APZ42_028233 HECT-type E3 ubiquitin transferase in Daphnia magna

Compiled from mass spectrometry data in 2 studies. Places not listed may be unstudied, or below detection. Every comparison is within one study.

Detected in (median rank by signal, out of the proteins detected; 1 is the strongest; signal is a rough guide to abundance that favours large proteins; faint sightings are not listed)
whole organism  #960 of 2300 (1 study)
whole body  #1700 of 4400 (1 study)
gut  #2000 of 5000 (1 study)